# Sus scrofa TSNAX – Translin-associated protein X

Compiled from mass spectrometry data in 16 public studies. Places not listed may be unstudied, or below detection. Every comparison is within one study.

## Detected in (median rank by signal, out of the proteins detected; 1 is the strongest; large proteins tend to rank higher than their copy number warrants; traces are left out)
* lung lower lobe; rank 380 of 3200 (1 study)
* lung upper lobe; rank 440 of 2900 (1 study)
* endometrium; rank 1300 of 5100 (1 study)
* peripheral blood mononuclear cells; rank 1000 of 2800 (1 study)
* liver; rank 1600 of 5600 (1 study)
* pancreas; rank 2100 of 6500 (2 studies, 2000 to 2100)
* pituitary gland; rank 2200 of 6400 (1 study)
* kidney; rank 1600 of 3300 (1 study)
* stomach pylorus; rank 1600 of 3000 (1 study)
* anterior pituitary cells; rank 2300 of 6400 (1 study)
* lung; rank 2300 of 4200 (2 studies, 970 to 3600)
* lung; rank 2500 of 4600 (1 study)
* pancreatic ductal organoids; rank 3400 of 8300 (1 study)
* cerebral cortex; rank 2500 of 4600 (1 study)
* right ventricle; rank 2700 of 5000 (1 study)
* ileum; rank 2200 of 3300 (1 study)
* left ventricle; rank 2800 of 5000 (1 study)
* left atrium; rank 2900 of 5200 (1 study)
* right atrium; rank 2900 of 5200 (1 study)
* caudate nucleus; rank 3500 of 5100 (1 study)